# galU – UTP--glucose-1-phosphate uridylyltransferase, Escherichia coli [P0AEP3]

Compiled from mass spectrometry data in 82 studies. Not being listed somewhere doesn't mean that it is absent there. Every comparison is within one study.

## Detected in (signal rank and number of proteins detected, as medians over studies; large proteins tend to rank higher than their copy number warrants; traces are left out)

- biofilm  no. 220 of 2100 (2 studies, 99 to 330)
- cultured cells (Escherichia coli with Escherichia virus T7)  no. 270 of 2700 (1 study)
- adhered cells  no. 190 of 1000 (1 study)
- cultured cells (Escherichia coli with Eggerthella lenta)  no. 220 of 1300 (1 study)
- cultured cells (Escherichia coli with Escherichia phage hildybeyeler)  no. 330 of 2400 (1 study)
- cultured cells  no. 280 of 1600 (68 studies, middle half 210 to 380)
- cultured cells (Escherichia coli with Piromyces finnis)  no. 380 of 1600 (1 study)
- SNU-C5 cells (Homo sapiens with Escherichia coli)  no. 5900 of 9100 (1 study)

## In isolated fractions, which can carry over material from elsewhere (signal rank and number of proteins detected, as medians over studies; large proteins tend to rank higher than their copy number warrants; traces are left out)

- cultured cells, membrane vesicles, gradient fraction 8  no. 160 of 2000 (1 study)
- cultured cells, soluble fraction  no. 160 of 2100 (1 study)
- culture medium (Escherichia phage lambda with Escherichia coli)  no. 140 of 1500 (1 study)
- cultured cells, membrane vesicles  no. 150 of 1500 (1 study)
- cultured cells, membrane vesicles, gradient fraction 10  no. 160 of 1100 (1 study)
- cultured cells, membrane vesicles, gradient fraction 7  no. 240 of 2000 (1 study)
- cultured cells, membrane vesicles, gradient fraction 11  no. 250 of 1900 (1 study)
- cultured cells, insoluble fraction  no. 260 of 1900 (3 studies, 240 to 390)
- cultured cells, membranes  no. 280 of 2000 (1 study)
- cultured cells, membrane vesicles, gradient fraction 6  no. 330 of 2000 (1 study)
- cultured cells, soluble high molecular weight fraction  no. 350 of 1800 (1 study)
- cultured cells, protein aggregates  no. 410 of 2400 (1 study)
- cultured cells, membrane vesicles, gradient fraction 5  no. 440 of 2000 (1 study)
- cultured cells, membrane vesicles, gradient fraction 4  no. 520 of 2000 (1 study)

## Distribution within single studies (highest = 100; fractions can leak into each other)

- fractions of cultured cells: membrane vesicles, gradient fraction 8 100, membrane vesicles 93, membrane vesicles, gradient fraction 7 74, membrane vesicles, gradient fraction 10 68, down to membrane vesicles, gradient fraction 3 26
- fractions of cultured cells: Tris-soluble fraction 100

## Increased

- Escherichia coli K-12 cells; editing-deficient IleRS vs wild-type IleRS, both with clpB deletion and valine added: 1.6-fold (n=4)
- Escherichia coli K-12 cells; editing-deficient IleRS vs wild-type IleRS, both with clpB deletion and norvaline added: 1.8-fold (n=4)
- Escherichia coli K-12 cells; norvaline added vs no addition, editing-deficient IleRS with clpB deletion: 1.5-fold (n=4)
- Escherichia coli K-12 cells; valine added vs no addition, editing-deficient IleRS: 1.5-fold (n=4)
- Escherichia coli K-12 cells; norvaline added vs no addition, editing-deficient IleRS: 1.6-fold (n=4)
- Escherichia coli W3110 Δrha cells carrying a rhamnose-inducible expression vector, grown in LB; periplasmic hGH production (Hbp signal peptide) vs empty vector: 1.6-fold (n=3)
- Escherichia coli K-12 cells growing in LB; 90 min outgrowth vs stationary phase (0 min): 2.2-fold (n=2)
- formatotrophic engineered Escherichia coli strains carrying a mevalonate pathway plasmid, grown on formate and glucose; K4M-derived strains (cnFDH) vs K4e parent (psFDH), during mevalonate production: 1.8-fold (n=4)
- engineered formatotrophic Escherichia coli K4 strains carrying the mevalonate pathway plasmid; K4M* strain vs K4e parental strain, during mevalonate production: 1.7-fold (n=4)
- engineered formatotrophic Escherichia coli K4 strains carrying the mevalonate pathway plasmid; evolved K4Me1 vs K4e parental strain, during mevalonate production: 2.4-fold (n=4)
- engineered formatotrophic Escherichia coli K4 strains carrying the mevalonate pathway plasmid; evolved K4Me2 vs K4e parental strain, during mevalonate production: 1.7-fold (n=4)
- engineered formatotrophic Escherichia coli K4 strains; evolved K4Me1 vs K4e parental strain: 1.8-fold (n=3)
- engineered formatotrophic Escherichia coli K4 strains; evolved K4Me2 vs K4e parental strain: 1.8-fold (n=3)
- Escherichia coli BLR(DE3) cells grown in Luria Bertani broth; stationary phase (22 h) vs exponential phase (3 h): 3.1-fold (n=5)
- human SNU-C5 colorectal cancer cells; EPEC-1 infection (2 h) vs uninfected: 23-fold (n=2)
- human SNU-C5 colorectal cancer cells; EPEC-2 infection (2 h) vs uninfected: 17-fold (n=2)
- human SNU-C5 colorectal cancer cells; EPEC-1 TirAA infection (2 h) vs uninfected: 27-fold (n=2)

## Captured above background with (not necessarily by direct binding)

- photoaffinity probe streptavidin pull-downs from Escherichia coli K-12 lysate; phosphohistidine analog probe pull-down vs methyl control probe pull-down: 4-fold (n=3)
- pull-downs from Escherichia coli MG1655 lysate with immobilized DXPS-ABP 1 adducts; DXPS-ABP 1 adduct pull-down vs biotin control: 3-fold (n=3, technical repeats)

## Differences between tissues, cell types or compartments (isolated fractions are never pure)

- Escherichia coli cultured cells; outer membrane vesicles vs parent whole bacteria: 3.9-fold higher (n=3)